# Os04g0428900 COP9 signalosome complex subunit 8 in Oryza sativa [Q0JD68]

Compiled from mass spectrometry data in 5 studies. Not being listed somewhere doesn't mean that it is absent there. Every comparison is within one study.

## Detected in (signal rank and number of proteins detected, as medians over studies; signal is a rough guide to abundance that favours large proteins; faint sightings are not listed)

cultured cells: no. 1000 of 1900 (1 study)
shoot (Oryza sativa with Rhizoctonia solani): no. 1900 of 4300 (1 study)
shoot: no. 2100 of 4300 (1 study)
leaf: no. 4900 of 7500 (3 studies, 3700 to 5000)